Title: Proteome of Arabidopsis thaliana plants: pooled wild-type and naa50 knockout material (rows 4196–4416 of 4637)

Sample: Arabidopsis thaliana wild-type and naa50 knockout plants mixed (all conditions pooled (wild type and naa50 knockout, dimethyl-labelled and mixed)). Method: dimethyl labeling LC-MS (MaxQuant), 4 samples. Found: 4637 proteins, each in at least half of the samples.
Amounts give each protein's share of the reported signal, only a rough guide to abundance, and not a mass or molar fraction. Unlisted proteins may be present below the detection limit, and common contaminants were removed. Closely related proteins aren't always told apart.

* At3g12640 RNA binding (RRM/RBD/RNP motifs) family protein — 2.3 ppm
* GMT1 Glycosylinositol phosphorylceramide mannosyl transferase 1 — 2.3 ppm
* At3g04890 AT3G04890 protein — 2.3 ppm
* TGA6/TGA2 Transcription factor TGA6 — 2.3 ppm, seen in 2 of 4
* RAP RAP domain-containing protein, chloroplastic — 2.2 ppm, seen in 2 of 4
* PFD2 Prefoldin subunit 2 — 2.2 ppm
* CCB2 Protein COFACTOR ASSEMBLY OF COMPLEX C SUBUNIT B CCB2, chloroplastic — 2.2 ppm, seen in 2 of 4
* At4g25290 DNA photolyase — 2.2 ppm
* PLR3 Probable pinoresinol-lariciresinol reductase 3 — 2.2 ppm, seen in 3 of 4
* AT5G57960.2 — 2.2 ppm, seen in 3 of 4
* At5g15270 RNA-binding KH domain-containing protein — 2.2 ppm, seen in 3 of 4
* At4g10430 TMPIT-like protein — 2.2 ppm
* RGTA1 Geranylgeranyl transferase type-2 subunit alpha 1 — 2.2 ppm, seen in 2 of 4
* At3g27930 Beta-galactosidase — 2.2 ppm
* LPPG Lipid phosphate phosphatase gamma — 2.2 ppm
* QQT2 GPN-loop GTPase QQT2 — 2.2 ppm
* GNTI Alpha-1,3-mannosyl-glycoprotein 2-beta-N-acetylglucosaminyltransferase — 2.2 ppm, seen in 3 of 4
* JMJ14 Lysine-specific demethylase JMJ14 — 2.2 ppm
* At4g13730 Ypt/Rab-GAP domain of gyp1p superfamily protein — 2.2 ppm
* At1g73940 (thale cress) hypothetical protein — 2.1 ppm
* CUTA Protein CutA, chloroplastic — 2.1 ppm, seen in 2 of 4
* CRK3 Cysteine-rich receptor-like protein kinase 3 — 2.1 ppm, seen in 3 of 4
* CPSF73-I Cleavage and polyadenylation specificity factor subunit 3-I — 2.1 ppm
* STP14 Sugar transport protein 14 — 2.1 ppm
* MitHPPK/DHPS Folate synthesis bifunctional protein, mitochondrial — 2.1 ppm, seen in 3 of 4
* At1g78200 Probable protein phosphatase 2C 17 — 2.1 ppm, seen in 3 of 4
* At2g02160 Zinc finger CCCH domain-containing protein 17 — 2.1 ppm
* VPS26B Vacuolar protein sorting-associated protein 26B — 2.1 ppm, seen in 2 of 4
* DPL1 Sphingosine-1-phosphate lyase — 2.1 ppm
* MSI1 Histone-binding protein MSI1 — 2.1 ppm, seen in 3 of 4
* LQY1 Protein disulfide-isomerase LQY1, chloroplastic — 2.1 ppm, seen in 2 of 4
* CSN5A/CSN5B COP9 signalosome complex subunit 5a — 2.1 ppm
* AT2G39210.1 — 2.1 ppm, seen in 3 of 4
* NFD2 Protein NUCLEAR FUSION DEFECTIVE 2 — 2.1 ppm
* At3g15900 (thale cress) hypothetical protein — 2.1 ppm, seen in 2 of 4
* FHIT Bifunctional bis(5'-adenosyl)-triphosphatase/adenylylsulfatase FHIT — 2.1 ppm, seen in 3 of 4
* AL6 PHD finger protein ALFIN-LIKE 6 — 2.1 ppm, seen in 2 of 4
* DHFS Dihydrofolate synthetase — 2.1 ppm, seen in 3 of 4
* AT3G20120 cytochrome P450, family 705, subfamily A, polypeptide 21 — 2.1 ppm, seen in 3 of 4
* PAI1/PAI2 N-(5'-phosphoribosyl)anthranilate isomerase 1, chloroplastic — 2.1 ppm, seen in 3 of 4
* At5g39180/At5g39150/At5g39120/… Germin-like protein subfamily 1 member 19 — 2 ppm, seen in 2 of 4
* At3g07690/GPDHC1 Glycerol-3-phosphate dehydrogenase [NAD(+)] At3g07690, cytosolic — 2 ppm, seen in 3 of 4
* At5g20400 (thale cress) hypothetical protein — 2 ppm, seen in 2 of 4
* NUP50B Nuclear pore complex protein NUP50B — 2 ppm, seen in 3 of 4
* At2g16940 At2g16940 — 2 ppm, seen in 3 of 4
* SBT1.2 Subtilisin-like protease SBT1.2 — 2 ppm, seen in 3 of 4
* AT5G43400.1 — 2 ppm, seen in 3 of 4
* GTL1 Trihelix transcription factor GTL1 — 2 ppm
* At4g11790 Uncharacterized protein AT4g11790 — 2 ppm
* JMJ30 Lysine-specific demethylase JMJ30 — 2 ppm, seen in 3 of 4
* NPSN12 Novel plant SNARE 12 — 2 ppm, seen in 3 of 4
* At2g35820 Uncharacterized protein At2g35820 — 2 ppm, seen in 3 of 4
* At1g04430 Probable methyltransferase PMT8 — 2 ppm, seen in 3 of 4
* CAMTA5 Calmodulin-binding transcription activator 5 — 2 ppm, seen in 3 of 4
* CWINV6 Beta-fructofuranosidase, insoluble isoenzyme CWINV6 — 2 ppm, seen in 3 of 4
* At3g17940 Aldose 1-epimerase — 2 ppm
* TRX9 Thioredoxin H9 — 2 ppm, seen in 2 of 4
* APR2 5'-adenylylsulfate reductase 2, chloroplastic — 2 ppm, seen in 3 of 4
* At3g12030 Calcium load-activated calcium channel — 2 ppm, seen in 3 of 4
* HMT-2 Homocysteine S-methyltransferase 2 — 1.9 ppm, seen in 3 of 4
* SEC23A Protein transport protein SEC23 A — 1.9 ppm, seen in 3 of 4
* MKP1 Protein-tyrosine-phosphatase MKP1 — 1.9 ppm
* At1g11360 UspA domain-containing protein — 1.9 ppm, seen in 3 of 4
* BSK5/BSK6 Serine/threonine-protein kinase BSK5 — 1.9 ppm
* At5g55960 Transmembrane protein 245 — 1.9 ppm, seen in 3 of 4
* SSL8 Protein STRICTOSIDINE SYNTHASE-LIKE 8 — 1.9 ppm, seen in 3 of 4
* At2g44730 Alcohol dehydrogenase transcription factor Myb/SANT-like family protein — 1.9 ppm
* ENODL1 Early nodulin-like protein 1 — 1.9 ppm, seen in 2 of 4
* At4g09620 Uncharacterized protein At4g09620 — 1.9 ppm, seen in 2 of 4
* AT1G66520 pigment defective 194 — 1.9 ppm
* DEK1 DEK domain-containing chromatin-associated protein 1 — 1.9 ppm, seen in 3 of 4
* SBT3.3 Subtilisin-like protease SBT3.3 — 1.9 ppm, seen in 2 of 4
* BSD2 Protein BUNDLE SHEATH DEFECTIVE 2, chloroplastic — 1.9 ppm, seen in 3 of 4
* TFIIB1 Transcription initiation factor IIB-1 — 1.9 ppm
* WIT1 WPP domain-interacting tail-anchored protein 1 — 1.9 ppm, seen in 3 of 4
* ABCB2 ABC transporter B family member 2 — 1.9 ppm, seen in 3 of 4
* PER15/PER14 Peroxidase 15 — 1.9 ppm, seen in 3 of 4
* RPL3B Large ribosomal subunit protein uL3m — 1.9 ppm, seen in 3 of 4
* PKL CHD3-type chromatin-remodeling factor PICKLE — 1.9 ppm, seen in 3 of 4
* At3g04650 AT3g04650/F7O18_13 — 1.8 ppm, seen in 2 of 4
* NOA1 NO-associated protein 1, chloroplastic/mitochondrial — 1.8 ppm, seen in 3 of 4
* GATC Glutamyl-tRNA(Gln) amidotransferase subunit C, chloroplastic/mitochondrial — 1.8 ppm, seen in 3 of 4
* At1g66680 AR401 — 1.8 ppm
* PHOX3 Protein PHOX3 — 1.8 ppm, seen in 2 of 4
* UGT87A1 UDP-glycosyltransferase 87A1 — 1.8 ppm, seen in 3 of 4
* STY13 Serine/threonine-protein kinase STY13 — 1.8 ppm, seen in 3 of 4
* PAP17 Purple acid phosphatase 17 — 1.8 ppm, seen in 3 of 4
* ATG3 Autophagy-related protein 3 — 1.8 ppm
* At2g25950 PITH domain protein (DUF1000) — 1.8 ppm, seen in 3 of 4
* VPS33 Vacuolar protein-sorting-associated protein 33 homolog — 1.8 ppm
* CYP71B36 Cytochrome P450 71B36 — 1.8 ppm, seen in 3 of 4
* CESA2/CESA6/CESA5 Cellulose synthase A catalytic subunit 2 [UDP-forming] — 1.8 ppm, seen in 3 of 4
* ADF4 Actin-depolymerizing factor 4 — 1.8 ppm, seen in 3 of 4
* PRP40A Pre-mRNA-processing protein 40A — 1.8 ppm, seen in 3 of 4
* At5g65950 Uncharacterized protein At5g65950 — 1.7 ppm, seen in 3 of 4
* At1g22800 Putative methyltransferase At1g22800, mitochondrial — 1.7 ppm, seen in 3 of 4
* AGO2 Protein argonaute 2 — 1.7 ppm
* ABCI11 ABC transporter I family member 11, chloroplastic — 1.7 ppm, seen in 3 of 4
* FOLB2 Dihydroneopterin aldolase 2 — 1.7 ppm, seen in 2 of 4
* At5g64500 Probable sphingolipid transporter spinster homolog 2 — 1.7 ppm, seen in 3 of 4
* At3g04480 Diphthine--ammonia ligase — 1.7 ppm, seen in 3 of 4
* PAHX Phytanoyl-CoA dioxygenase — 1.7 ppm
* NPC3 Non-specific phospholipase C3 — 1.7 ppm
* At5g55670 (thale cress) hypothetical protein — 1.7 ppm, seen in 3 of 4
* At3g03060 AAA+ ATPase domain-containing protein — 1.7 ppm, seen in 3 of 4
* At1g15280 Uncharacterized protein At1g15280 — 1.7 ppm, seen in 3 of 4
* At4g23620 Ribosomal protein L25/Gln-tRNA synthetase, anti-codon-binding domain-containing protein — 1.7 ppm, seen in 2 of 4
* SCL33 Serine/arginine-rich SC35-like splicing factor SCL33 — 1.7 ppm, seen in 2 of 4
* SDHAF2 Succinate dehydrogenase assembly factor 2, mitochondrial — 1.7 ppm, seen in 3 of 4
* LARP6B La-related protein 6B — 1.7 ppm, seen in 3 of 4
* 5FCL 5-formyltetrahydrofolate cyclo-ligase, mitochondrial — 1.7 ppm, seen in 2 of 4
* At4g33400 Dem-like protein — 1.7 ppm, seen in 3 of 4
* At1g33270 Patatin — 1.7 ppm, seen in 3 of 4
* SH3P1 SH3 domain-containing protein 1 — 1.7 ppm, seen in 2 of 4
* BIP2 Heat shock 70 kDa protein BIP2 — 1.7 ppm, seen in 2 of 4
* At5g40420 Oleosin 21.2 kDa — 1.7 ppm, seen in 2 of 4
* TAF15B Transcription initiation factor TFIID subunit 15b — 1.7 ppm, seen in 3 of 4
* CRK14 Cysteine-rich receptor-like protein kinase 14 — 1.7 ppm
* At1g71150 (thale cress) hypothetical protein — 1.6 ppm, seen in 3 of 4
* At5g20200 Nucleoporin-like protein — 1.6 ppm
* SURF1 Surfeit locus protein 1 — 1.6 ppm
* PYR1 Abscisic acid receptor PYR1 — 1.6 ppm, seen in 2 of 4
* At5g07860 HXXXD-type acyl-transferase family protein — 1.6 ppm, seen in 3 of 4
* AT5G45500.8 — 1.6 ppm, seen in 3 of 4
* NSN1 Guanine nucleotide-binding protein-like NSN1 — 1.6 ppm, seen in 3 of 4
* At4g13150 Transmembrane protein — 1.6 ppm, seen in 2 of 4
* ARID5 AT-rich interactive domain-containing protein 5 — 1.6 ppm
* AKR4C11 Aldo-keto reductase family 4 member C11 — 1.6 ppm, seen in 3 of 4
* GSTU9 Glutathione S-transferase U9 — 1.6 ppm, seen in 3 of 4
* At4g12790 GPN-loop GTPase 3 — 1.6 ppm
* PAE9 Pectin acetylesterase 9 — 1.6 ppm, seen in 3 of 4
* CAMTA3 Calmodulin-binding transcription activator 3 — 1.6 ppm, seen in 3 of 4
* ARASP2 Probable membrane metalloprotease ARASP2, chloroplastic — 1.6 ppm, seen in 3 of 4
* TRM9 tRNA (carboxymethyluridine(34)-5-O)-methyltransferase — 1.6 ppm
* AT4G35490.2 mitochondrial ribosomal protein L11 — 1.6 ppm
* KIN13A Kinesin-like protein KIN-13A — 1.5 ppm
* At4g24100 Protein kinase domain-containing protein — 1.5 ppm, seen in 3 of 4
* At5g18430 GDSL esterase/lipase At5g18430 — 1.5 ppm, seen in 2 of 4
* At1g27752 Ubiquitin system component Cue protein — 1.5 ppm, seen in 3 of 4
* At4g31790 Probable diphthine methyl ester synthase — 1.5 ppm, seen in 3 of 4
* UGT89B1 Flavonol 3-O-glucosyltransferase UGT89B1 — 1.5 ppm, seen in 3 of 4
* POX1 Proline dehydrogenase 1, mitochondrial — 1.5 ppm, seen in 2 of 4
* At5g23390 AT5g23390/T32G24_2 — 1.5 ppm, seen in 3 of 4
* CAR7 Protein C2-DOMAIN ABA-RELATED 7 — 1.5 ppm, seen in 2 of 4
* TRPA1 Tryptophan synthase alpha chain — 1.5 ppm, seen in 3 of 4
* At5g58770 Dehydrodolichyl diphosphate synthase 2 — 1.5 ppm, seen in 2 of 4
* DCR BAHD acyltransferase DCR — 1.5 ppm, seen in 3 of 4
* At1g19130 RmlC-like jelly roll fold protein — 1.5 ppm, seen in 3 of 4
* PRT6 E3 ubiquitin-protein ligase PRT6 — 1.5 ppm, seen in 2 of 4
* BRR2C DExH-box ATP-dependent RNA helicase DExH14 — 1.5 ppm, seen in 3 of 4
* DDB1B DNA damage-binding protein 1b — 1.5 ppm
* EX2 Protein EXECUTER 2, chloroplastic — 1.5 ppm
* MLO2 MLO-like protein 2 — 1.5 ppm, seen in 3 of 4
* YKT61 VAMP-like protein YKT61 — 1.5 ppm, seen in 2 of 4
* SRP9 Signal recognition particle 9 kDa protein — 1.5 ppm, seen in 3 of 4
* At2g32600 At2g32600/T26B15.16 — 1.5 ppm, seen in 3 of 4
* IBR5 Protein-tyrosine-phosphatase IBR5 — 1.5 ppm, seen in 2 of 4
* At4g11860 Uncharacterized protein AT4g11860 — 1.5 ppm
* At3g05280 Protein YIP — 1.5 ppm, seen in 3 of 4
* At4g05400 At4g05400 — 1.4 ppm, seen in 2 of 4
* AT5G42830.1 — 1.4 ppm
* DTX45 Protein DETOXIFICATION 45, chloroplastic — 1.4 ppm, seen in 3 of 4
* CXE18 Probable carboxylesterase 18 — 1.4 ppm, seen in 3 of 4
* APA2 Aspartic proteinase A2 — 1.4 ppm, seen in 2 of 4
* UGT73C6 UDP-glycosyltransferase 73C6 — 1.4 ppm, seen in 3 of 4
* TIK TIR domain-containing protein — 1.4 ppm, seen in 3 of 4
* AT5G45470.1 — 1.4 ppm, seen in 2 of 4
* PNG1 Peptide-N(4)-(N-acetyl-beta-glucosaminyl)asparagine amidase — 1.4 ppm
* NRPB5A DNA-directed RNA polymerases II and IV subunit 5A — 1.4 ppm, seen in 3 of 4
* PAL2 Phenylalanine ammonia-lyase 2 — 1.4 ppm, seen in 2 of 4
* ABC1 Protein ABC transporter 1, mitochondrial — 1.4 ppm, seen in 3 of 4
* SEC23E Protein transport protein SEC23 E — 1.4 ppm
* AT1G24340.1 EMBRYO DEFECTIVE 260,EMBRYO DEFECTIVE 2421 — 1.4 ppm, seen in 2 of 4
* At1g28580 GDSL esterase/lipase At1g28580 — 1.4 ppm, seen in 3 of 4
* At1g51560 CREG-like beta-barrel domain-containing protein — 1.4 ppm, seen in 2 of 4
* At4g22290 (thale cress) hypothetical protein — 1.4 ppm, seen in 2 of 4
* RFC3 Protein REGULATOR OF FATTY ACID COMPOSITION 3, chloroplastic — 1.4 ppm, seen in 3 of 4
* At5g49530 SIN-like family protein — 1.4 ppm, seen in 2 of 4
* RSA1 Protein SHORT ROOT IN SALT MEDIUM 1 — 1.4 ppm, seen in 3 of 4
* CRY1 Cryptochrome-1 — 1.4 ppm
* At1g22440 Alcohol dehydrogenase-like 2 — 1.4 ppm, seen in 2 of 4
* At3g48380 Probable Ufm1-specific protease — 1.3 ppm, seen in 3 of 4
* CSLG3 Cellulose synthase-like protein G3 — 1.3 ppm, seen in 3 of 4
* HRD3A ERAD-associated E3 ubiquitin-protein ligase component HRD3A — 1.3 ppm, seen in 2 of 4
* At1g79720 (thale cress) hypothetical protein — 1.3 ppm, seen in 2 of 4
* At3g04500 (thale cress) hypothetical protein — 1.3 ppm
* PSI3 Protein PSK SIMULATOR 3 — 1.3 ppm
* At3g54290 At3g54290 — 1.3 ppm, seen in 3 of 4
* At1g75210 Cytosolic IMP-GMP specific 5-nucleotidase, putative — 1.3 ppm, seen in 2 of 4
* At5g20600 AT5g20600/F7C8_190 — 1.3 ppm
* At5g37760 Chaperone DnaJ-domain superfamily protein — 1.3 ppm
* DET2 Steroid 5-alpha-reductase DET2 — 1.3 ppm, seen in 3 of 4
* GOS12 Golgi SNAP receptor complex member 1-2 — 1.3 ppm
* At1g01350/At5g06420 Zinc finger CCCH domain-containing protein 1 — 1.3 ppm, seen in 3 of 4
* VIP2 Probable NOT transcription complex subunit VIP2 — 1.3 ppm, seen in 3 of 4
* GPAT9 Glycerol-3-phosphate acyltransferase 9 — 1.3 ppm, seen in 3 of 4
* PAP29 Probable inactive purple acid phosphatase 29 — 1.3 ppm, seen in 3 of 4
* RPN8B 26S proteasome non-ATPase regulatory subunit 7 homolog B — 1.3 ppm, seen in 2 of 4
* TBL37 Protein trichome birefringence-like 37 — 1.3 ppm, seen in 2 of 4
* ARC5 Dynamin-like protein ARC5 — 1.3 ppm, seen in 2 of 4
* CRWN3 Protein CROWDED NUCLEI 3 — 1.3 ppm
* GRXC5 Glutaredoxin-C5, chloroplastic — 1.3 ppm, seen in 2 of 4
* GLCNAC1PUT1/GLCNAC1PUT2 UDP-N-acetylglucosamine diphosphorylase 1 — 1.2 ppm, seen in 3 of 4
* HDA14 Histone deacetylase 14, chloroplastic — 1.2 ppm, seen in 3 of 4
* At1g80180 MAPK kinase substrate protein At1g80180 — 1.2 ppm, seen in 2 of 4
* AT3G24200.1 — 1.2 ppm, seen in 3 of 4
* At1g31850 Probable methyltransferase PMT20 — 1.2 ppm, seen in 3 of 4
* At4g22517 Bifunctional inhibitor/lipid-transfer protein/seed storage 2S albumin superfamily protein — 1.2 ppm, seen in 2 of 4
* DAPB2 4-hydroxy-tetrahydrodipicolinate reductase 2, chloroplastic — 1.2 ppm, seen in 2 of 4
* VSR7 Vacuolar-sorting receptor 7 — 1.2 ppm, seen in 3 of 4
* GGT3 Glutathione hydrolase 3 — 1.2 ppm, seen in 3 of 4
* OTU2 OVARIAN TUMOR DOMAIN-containing deubiquitinating enzyme 2 — 1.2 ppm, seen in 2 of 4
* LIP1 Lipoyl synthase, mitochondrial — 1.2 ppm, seen in 2 of 4
* At2g04865 Protein MAIN-LIKE 2 — 1.2 ppm, seen in 3 of 4
* BXL2 Probable beta-D-xylosidase 2 — 1.2 ppm, seen in 2 of 4
* SLP2 Shewanella-like protein phosphatase 2 — 1.2 ppm, seen in 3 of 4
* AT2G21270 ubiquitin fusion degradation 1 — 1.2 ppm, seen in 2 of 4
* SKL1 Probable inactive shikimate kinase like 1, chloroplastic — 1.2 ppm
* 3AT1/3AT2 Coumaroyl-CoA:anthocyanidin 3-O-glucoside-6''-O-coumaroyltransferase 1 — 1.2 ppm, seen in 3 of 4
* At4g20840 Berberine bridge enzyme-like 21 — 1.2 ppm, seen in 2 of 4
* At5g42470 BRISC and BRCA1-A complex member 2 — 1.2 ppm, seen in 2 of 4